**PPIF (peptidylprolyl isomerase F) in Equus caballus**

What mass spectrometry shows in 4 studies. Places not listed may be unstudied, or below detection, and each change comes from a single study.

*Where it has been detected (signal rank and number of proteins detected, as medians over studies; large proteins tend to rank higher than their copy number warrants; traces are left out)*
* right ventricle: #500 of 4600 (1 study)
* left atrium: #480 of 3100 (3 studies, 410 to 710)
* left ventricle: #530 of 3600 (2 studies, 480 to 580)
* right atrium: #620 of 3900 (2 studies, 570 to 670)

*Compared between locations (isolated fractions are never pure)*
* Equus caballus; superficial digital flexor tendon vs common digital extensor tendon: 1.6x lower (n=19)